# Oryza sativa Os06g0716700 (Endoplasmin homolog) [Q5Z9N8]

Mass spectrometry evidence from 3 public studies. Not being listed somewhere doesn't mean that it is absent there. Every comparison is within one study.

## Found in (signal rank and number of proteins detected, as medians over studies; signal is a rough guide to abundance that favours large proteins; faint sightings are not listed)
- shoot; rank 130 of 4300 (1 study)
- shoot (Oryza sativa with Rhizoctonia solani); rank 130 of 4300 (1 study)
- seedling; rank 370 of 4200 (1 study)
- leaf (Oryza sativa with Schizotetranychus oryzae); rank 340 of 510 (1 study)

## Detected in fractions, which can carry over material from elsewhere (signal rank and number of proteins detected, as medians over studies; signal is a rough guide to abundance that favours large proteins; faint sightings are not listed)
- shoot, extracellular vesicles; rank 88 of 3900 (1 study)
- shoot, extracellular vesicles (Oryza sativa with Rhizoctonia solani); rank 89 of 3300 (1 study)